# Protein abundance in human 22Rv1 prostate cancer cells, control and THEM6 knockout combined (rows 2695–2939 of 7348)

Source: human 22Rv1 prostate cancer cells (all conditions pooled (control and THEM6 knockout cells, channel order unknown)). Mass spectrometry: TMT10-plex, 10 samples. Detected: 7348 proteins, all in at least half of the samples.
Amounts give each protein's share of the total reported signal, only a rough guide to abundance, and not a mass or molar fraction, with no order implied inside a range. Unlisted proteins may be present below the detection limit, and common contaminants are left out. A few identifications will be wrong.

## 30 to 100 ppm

| gene name | accession | protein name |
| --- | --- | --- |
| ACADVL | P49748 | Very long-chain specific acyl-CoA dehydrogenase, mitochondrial |
| ACOX1 | Q15067 | Peroxisomal acyl-coenzyme A oxidase 1 |
| ACTR1B | P42025 | Beta-centractin |
| ADPRS | Q9NX46 | ADP-ribosylhydrolase ARH3 |
| AFF4 | Q9UHB7 | AF4/FMR2 family member 4 |
| AGFG1 | P52594 | Arf-GAP domain and FG repeat-containing protein 1 |
| AIF1L | Q9BQI0 | Allograft inflammatory factor 1-like |
| ALDH4A1 | P30038 | Delta-1-pyrroline-5-carboxylate dehydrogenase, mitochondrial |
| ANOS1 | P23352 | Anosmin-1 |
| AP1S1 | P61966 | AP-1 complex subunit sigma-1A |
| APLP2 | Q06481 | Amyloid beta precursor like protein 2 |
| ARFGEF3 | Q5TH69 | Brefeldin A-inhibited guanine nucleotide-exchange protein 3 |
| ARID1B | Q8NFD5 | AT-rich interactive domain-containing protein 1B |
| ARMC6 | Q6NXE6 | Armadillo repeat-containing protein 6 |
| ASCC3 | Q8N3C0 | Activating signal cointegrator 1 complex subunit 3 |
| ATG3 | Q9NT62 | Ubiquitin-like-conjugating enzyme ATG3 |
| ATP8A1 | Q9Y2Q0 | Phospholipid-transporting ATPase IA |
| BCL9L | Q86UU0 | B-cell CLL/lymphoma 9-like protein |
| BLVRA | P53004 | Biliverdin reductase A |
| BOLA1 | Q9Y3E2 | BolA-like protein 1 |
| BRAT1 | Q6PJG6 | Integrator complex assembly factor BRAT1 |
| BRD8 | Q9H0E9 | Bromodomain-containing protein 8 |
| BTF3L4 | Q96K17 | Transcription factor BTF3 homolog 4 |
| BUD13 | Q9BRD0 | BUD13 homolog |
| C17orf75 | Q9HAS0 | Protein Njmu-R1 |
| C1orf52 | Q8N6N3 | UPF0690 protein C1orf52 |
| C5orf24 | Q7Z6I8 | UPF0461 protein C5orf24 |
| C7orf25 | Q9BPX7 | UPF0415 protein C7orf25 |
| CALU | O43852 | Calumenin |
| CASP3 | P42574 | Caspase-3 |
| CBX8 | Q9HC52 | Chromobox protein homolog 8 |
| CERS2 | Q96G23 | Ceramide synthase 2 |
| CGREF1 | Q99674 | Cell growth regulator with EF hand domain protein 1 |
| CHCHD4 | Q8N4Q1 | Mitochondrial intermembrane space import and assembly protein 40 |
| CHD2 | O14647 | Chromodomain-helicase-DNA-binding protein 2 |
| CHMP3 | Q9Y3E7 | Charged multivesicular body protein 3 |
| CLIC3 | O95833 | Chloride intracellular channel protein 3 |
| CMAS | Q8NFW8 | N-acylneuraminate cytidylyltransferase |
| CNOT9 | Q92600 | CCR4-NOT transcription complex subunit 9 |
| COG1 | Q8WTW3 | Conserved oligomeric Golgi complex subunit 1 |
| COPS7B | Q9H9Q2 | COP9 signalosome complex subunit 7b |
| CORO1A | P31146 | Coronin-1A |
| COTL1 | Q14019 | Coactosin-like protein |
| CPNE7 | Q9UBL6 | Copine-7 |
| CTCF | P49711 | Transcriptional repressor CTCF |
| CYBC1 | Q9BQA9 | Cytochrome b-245 chaperone 1 |
| DBT | P11182 | Lipoamide acyltransferase component of branched-chain alpha-keto acid dehydrogenase complex, mitochondrial |
| DCPS | Q96C86 | m7GpppX diphosphatase |
| DCTN3 | O75935 | Dynactin subunit 3 |
| DDX31 | Q9H8H2 | ATP-dependent DNA helicase DDX31 |
| DDX3Y | O15523 | ATP-dependent RNA helicase DDX3Y |
| DDX55 | Q8NHQ9 | ATP-dependent RNA helicase DDX55 |
| DHCR24 | Q15392 | Delta(24)-sterol reductase |
| DHRS7 | Q9Y394 | Dehydrogenase/reductase SDR family member 7 |
| DHTKD1 | Q96HY7 | 2-oxoadipate dehydrogenase complex component E1 |
| DMAP1 | Q9NPF5 | DNA methyltransferase 1-associated protein 1 |
| DNASE2 | O00115 | Deoxyribonuclease-2-alpha |
| DOCK8 | Q8NF50 | Dedicator of cytokinesis protein 8 |
| DPYSL3 | Q14195 | Dihydropyrimidinase-related protein 3 |
| DSTN | P60981 | Destrin |
| EARS2 | Q5JPH6 | Nondiscriminating glutamyl-tRNA synthetase EARS2, mitochondrial |
| EHMT2 | Q96KQ7 | Histone-lysine N-methyltransferase EHMT2 |
| EIF2B2 | P49770 | Translation initiation factor eIF2B subunit beta |
| EIF4E2 | O60573 | Eukaryotic translation initiation factor 4E type 2 |
| EML4 | Q9HC35 | Echinoderm microtubule-associated protein-like 4 |
| EP400 | Q96L91 | E1A-binding protein p400 |
| EPHX2 | P34913 | Bifunctional epoxide hydrolase 2 |
| ERLEC1 | Q96DZ1 | Endoplasmic reticulum lectin 1 |
| EXOSC6 | Q5RKV6 | Exosome complex component MTR3 |
| FAHD2A/FAHD2B | Q96GK7 | Oxaloacetate tautomerase FAHD2A, mitochondrial |
| FAM98B | Q52LJ0 | Protein FAM98B |
| FBLN1 | P23142 | Fibulin-1 |
| FNBP1L | Q5T0N5 | Formin-binding protein 1-like |
| FUCA1 | P04066 | Tissue alpha-L-fucosidase |
| FUCA2 | Q9BTY2 | Plasma alpha-L-fucosidase |
| GATB | O75879 | Glutamyl-tRNA(Gln) amidotransferase subunit B, mitochondrial |
| GDF15 | Q99988 | Growth/differentiation factor 15 |
| GLE1 | Q53GS7 | mRNA export factor GLE1 |
| GPAT4 | Q86UL3 | Glycerol-3-phosphate acyltransferase 4 |
| GPATCH8 | Q9UKJ3 | G patch domain-containing protein 8 |
| GPRIN1 | Q7Z2K8 | G protein-regulated inducer of neurite outgrowth 1 |
| GPT2 | Q8TD30 | Alanine aminotransferase 2 |
| GUSB | P08236 | Beta-glucuronidase |
| HEATR5B | Q9P2D3 | HEAT repeat-containing protein 5B |
| HERC2 | O95714 | E3 ubiquitin-protein ligase HERC2 |
| HMGN4 | O00479 | High mobility group nucleosome-binding domain-containing protein 4 |
| HS1BP3 | Q53T59 | HCLS1-binding protein 3 |
| ILVBL | A1L0T0 | 2-hydroxyacyl-CoA lyase 2 |
| IMP4 | Q96G21 | U3 small nucleolar ribonucleoprotein protein IMP4 |
| INCENP | Q9NQS7 | Inner centromere protein |
| INTS4 | Q96HW7 | Integrator complex subunit 4 |
| INTS5 | Q6P9B9 | Integrator complex subunit 5 |
| IRAK4 | Q9NWZ3 | Interleukin-1 receptor-associated kinase 4 |
| IST1 | P53990 | IST1 homolog |
| IWS1 | Q96ST2 | Protein IWS1 homolog |
| KAT7 | O95251 | Histone acetyltransferase KAT7 |
| KIAA1143 | Q96AT1 | Uncharacterized protein KIAA1143 |
| KIDINS220 | Q9ULH0 | Kinase D-interacting substrate of 220 kDa |
| KLC3 | Q6P597 | Kinesin light chain 3 |
| KLHL11 | Q9NVR0 | Kelch-like protein 11 |
| LAMTOR1 | Q6IAA8 | Ragulator complex protein LAMTOR1 |
| LPCAT1 | Q8NF37 | Lysophosphatidylcholine acyltransferase 1 |
| LRCH3 | Q96II8 | DISP complex protein LRCH3 |
| LTN1 | O94822 | E3 ubiquitin-protein ligase listerin |
| LUC7L | Q9NQ29 | Putative RNA-binding protein Luc7-like 1 |
| MAN1B1 | Q9UKM7 | Endoplasmic reticulum mannosyl-oligosaccharide 1,2-alpha-mannosidase |
| MAN2A1 | Q16706 | Alpha-mannosidase 2 |
| MAPK3 | P27361 | Mitogen-activated protein kinase 3 |
| MAPRE2 | Q15555 | Microtubule-associated protein RP/EB family member 2 |
| MCM9 | Q9NXL9 | DNA helicase MCM9 |
| MEAF6 | Q9HAF1 | Chromatin modification-related protein MEAF6 |
| MED17 | Q9NVC6 | Mediator of RNA polymerase II transcription subunit 17 |
| MFN1 | Q8IWA4 | Mitofusin-1 |
| MICALL2 | Q8IY33 | MICAL-like protein 2 |
| MMAA | Q8IVH4 | Methylmalonic aciduria type A protein, mitochondrial |
| MMGT1 | Q8N4V1 | ER membrane protein complex subunit 5 |
| MRPL17 | Q9NRX2 | Large ribosomal subunit protein bL17m |
| MRPL27 | Q9P0M9 | Large ribosomal subunit protein bL27m |
| MRPL40 | Q9NQ50 | Large ribosomal subunit protein mL40 |
| MRPL41 | Q8IXM3 | Large ribosomal subunit protein mL41 |
| MRPL50 | Q8N5N7 | Large ribosomal subunit protein mL50 |
| MRPL58 | Q14197 | Large ribosomal subunit protein mL62 |
| MRPS16 | Q9Y3D3 | Small ribosomal subunit protein bS16m |
| MRPS17 | Q9Y2R5 | Small ribosomal subunit protein uS17m |
| NF2 | P35240 | Merlin |
| NIP7 | Q9Y221 | 60S ribosome subunit biogenesis protein NIP7 homolog |
| NKTR | P30414 | NK-tumor recognition protein |
| NNT | Q13423 | NAD(P) transhydrogenase, mitochondrial |
| NOL8 | Q76FK4 | Nucleolar protein 8 |
| NOP16 | Q9Y3C1 | Nucleolar protein 16 |
| NOSIP | Q9Y314 | Nitric oxide synthase-interacting protein |
| NPTN | Q9Y639 | Neuroplastin |
| NSD3 | Q9BZ95 | Histone-lysine N-methyltransferase NSD3 |
| NSUN5 | Q96P11 | 28S rRNA (cytosine-C(5))-methyltransferase |
| NT5C | Q8TCD5 | 5'(3')-deoxyribonucleotidase, cytosolic type |
| NT5DC3 | Q86UY8 | 5'-nucleotidase domain-containing protein 3 |
| OFD1 | O75665 | Centriole and centriolar satellite protein OFD1 |
| OXSM | Q9NWU1 | 3-oxoacyl-[acyl-carrier-protein] synthase, mitochondrial |
| PACS1 | Q6VY07 | Phosphofurin acidic cluster sorting protein 1 |
| PARVA | Q9NVD7 | Alpha-parvin |
| PATL1 | Q86TB9 | Protein PAT1 homolog 1 |
| PAXX | Q9BUH6 | Protein PAXX |
| PCF11 | O94913 | Pre-mRNA cleavage complex 2 protein Pcf11 |
| PCK2 | Q16822 | Phosphoenolpyruvate carboxykinase [GTP], mitochondrial |
| PCYOX1L | Q8NBM8 | Prenylcysteine oxidase 1-like |
| PFKP | Q01813 | ATP-dependent 6-phosphofructokinase, platelet type |
| PHF10 | Q8WUB8 | PHD finger protein 10 |
| PHPT1 | Q9NRX4 | 14 kDa phosphohistidine phosphatase |
| PIR | O00625 | Pirin |
| PITPNM1 | O00562 | Membrane-associated phosphatidylinositol transfer protein 1 |
| PLCG1 | P19174 | 1-phosphatidylinositol 4,5-bisphosphate phosphodiesterase gamma-1 |
| PLD3 | Q8IV08 | 5'-3' exonuclease PLD3 |
| POFUT2 | Q9Y2G5 | GDP-fucose protein O-fucosyltransferase 2 |
| POGLUT1 | Q8NBL1 | Protein O-glucosyltransferase 1 |
| POLA2 | Q14181 | DNA polymerase alpha subunit B |
| POLR1F | Q3B726 | DNA-directed RNA polymerase I subunit RPA43 |
| PPP1R13L | Q8WUF5 | RelA-associated inhibitor |
| PPP2R5A | Q15172 | Serine/threonine-protein phosphatase 2A 56 kDa regulatory subunit alpha isoform |
| PPP4R3A | Q6IN85 | Serine/threonine-protein phosphatase 4 regulatory subunit 3A |
| PRAF2 | O60831 | PRA1 family protein 2 |
| PREB | Q9HCU5 | Guanine nucleotide-exchange factor SEC12 |
| PREPL | Q4J6C6 | Prolyl endopeptidase-like |
| PRKCA | P17252 | Protein kinase C alpha type |
| PRPSAP1 | Q14558 | Phosphoribosyl pyrophosphate synthase-associated protein 1 |
| PRUNE1 | Q86TP1 | Exopolyphosphatase PRUNE1 |
| PSMB2 | P49721 | Proteasome subunit beta type-2 |
| PSMB3 | P49720 | Proteasome subunit beta type-3 |
| PTMA | P06454 | Prothymosin alpha |
| PURA | Q00577 | Transcriptional activator protein Pur-alpha |
| PUS7L | Q9H0K6 | Pseudouridylate synthase PUS7L |
| PXMP4 | Q9Y6I8 | Peroxisomal membrane protein 4 |
| PYROXD1 | Q8WU10 | Pyridine nucleotide-disulfide oxidoreductase domain-containing protein 1 |
| QRSL1 | Q9H0R6 | Glutamyl-tRNA(Gln) amidotransferase subunit A, mitochondrial |
| RAB24 | Q969Q5 | Ras-related protein Rab-24 |
| RABL3 | Q5HYI8 | Rab-like protein 3 |
| RCOR1 | Q9UKL0 | REST corepressor 1 |
| RHBDD2 | Q6NTF9 | Rhomboid domain-containing protein 2 |
| RNASEH2C | Q8TDP1 | Ribonuclease H2 subunit C |
| RPL39P5/RPL39 | Q59GN2 | Putative ribosomal protein eL39-like 5 |
| RPLP1 | P05386 | Large ribosomal subunit protein P1 |
| RPUSD4 | Q96CM3 | Pseudouridylate synthase RPUSD4, mitochondrial |
| RSU1 | Q15404 | Ras suppressor protein 1 |
| RTN3 | O95197 | Reticulon-3 |
| S100A6 | P06703 | Protein S100-A6 |
| SAAL1 | Q96ER3 | Protein SAAL1 |
| SCARB1 | Q8WTV0 | Scavenger receptor class B member 1 |
| SEC61A1 | P61619 | Protein transport protein Sec61 subunit alpha isoform 1 |
| SEC62 | Q99442 | Translocation protein SEC62 |
| SEPTIN11 | Q9NVA2 | Septin-11 |
| SH3GLB1 | Q9Y371 | Endophilin-B1 |
| SLC12A7 | Q9Y666 | Solute carrier family 12 member 7 |
| SLC25A10 | Q9UBX3 | Mitochondrial dicarboxylate carrier |
| SLC29A1 | Q99808 | Equilibrative nucleoside transporter 1 |
| SLC33A1 | O00400 | Acetyl-coenzyme A transporter 1 |
| SLC38A2 | Q96QD8 | Sodium-coupled neutral amino acid symporter 2 |
| SLC39A6 | Q13433 | Zinc transporter ZIP6 |
| SMPDL3B | Q92485 | Acid sphingomyelinase-like phosphodiesterase 3b |
| SNAP29 | O95721 | Synaptosomal-associated protein 29 |
| SPINT2 | O43291 | Kunitz-type protease inhibitor 2 |
| SPRYD4 | Q8WW59 | SPRY domain-containing protein 4 |
| SRGAP2 | O75044 | SLIT-ROBO Rho GTPase-activating protein 2 |
| STAT3 | P40763 | Signal transducer and activator of transcription 3 |
| STK26 | Q9P289 | Serine/threonine-protein kinase 26 |
| STX11 | O75558 | Syntaxin-11 |
| SUMO1 | P63165 | Small ubiquitin-related modifier 1 |
| SUPV3L1 | Q8IYB8 | ATP-dependent RNA helicase SUPV3L1, mitochondrial |
| SWAP70 | Q9UH65 | Switch-associated protein 70 |
| SZT2 | Q5T011 | KICSTOR complex protein SZT2 |
| TASOR | Q9UK61 | Protein TASOR |
| TASOR2 | Q5VWN6 | Protein TASOR 2 |
| TBK1 | Q9UHD2 | Serine/threonine-protein kinase TBK1 |
| THOC7 | Q6I9Y2 | THO complex subunit 7 |
| TIMM50 | Q3ZCQ8 | Mitochondrial import inner membrane translocase subunit TIM50 |
| TM9SF2 | Q99805 | Transmembrane 9 superfamily member 2 |
| TMCO1 | Q9UM00 | Calcium load-activated calcium channel |
| TMEM11 | P17152 | Transmembrane protein 11, mitochondrial |
| TNK1 | Q13470 | Non-receptor tyrosine-protein kinase TNK1 |
| TOM1L1 | O75674 | TOM1-like protein 1 |
| TOPBP1 | Q92547 | DNA topoisomerase 2-binding protein 1 |
| TRIM47 | Q96LD4 | E3 ubiquitin-protein ligase TRIM47 |
| TSPYL1 | Q9H0U9 | Testis-specific Y-encoded-like protein 1 |
| TVP23B/TVP23C | Q9NYZ1 | Golgi apparatus membrane protein TVP23 homolog B |
| TXLNG | Q9NUQ3 | Gamma-taxilin |
| UBE2G1 | P62253 | Ubiquitin-conjugating enzyme E2 G1 |
| UCK2 | Q9BZX2 | Uridine-cytidine kinase 2 |
| UHRF1 | Q96T88 | E3 ubiquitin-protein ligase UHRF1 |
| UNC119B | A6NIH7 | Protein unc-119 homolog B |
| URB2 | Q14146 | Unhealthy ribosome biogenesis protein 2 homolog |
| URI1 | O94763 | Unconventional prefoldin RPB5 interactor 1 |
| USP34 | Q70CQ2 | Ubiquitin carboxyl-terminal hydrolase 34 |
| VPS13A | Q96RL7 | Intermembrane lipid transfer protein VPS13A |
| VPS16 | Q9H269 | Vacuolar protein sorting-associated protein 16 homolog |
| VPS18 | Q9P253 | Vacuolar protein sorting-associated protein 18 homolog |
| VPS25 | Q9BRG1 | Vacuolar protein-sorting-associated protein 25 |
| VPS33B | Q9H267 | Vacuolar protein sorting-associated protein 33B |
| WDR48 | Q8TAF3 | WD repeat-containing protein 48 |
| YTHDF3 | Q7Z739 | YTH domain-containing family protein 3 |
| ZC3H6 | P61129 | Zinc finger CCCH domain-containing protein 6 |
| ZC3H7A | Q8IWR0 | Zinc finger CCCH domain-containing protein 7A |
| ZFAND1 | Q8TCF1 | AN1-type zinc finger protein 1 |
| ZHX2 | Q9Y6X8 | Zinc fingers and homeoboxes protein 2 |
| ZMYM4 | Q5VZL5 | Zinc finger MYM-type protein 4 |
| ZNF207 | O43670 | BUB3-interacting and GLEBS motif-containing protein ZNF207 |
| ZNF512B | Q96KM6 | Zinc finger protein 512B |
| ZZEF1 | O43149 | Zinc finger ZZ-type and EF-hand domain-containing protein 1 |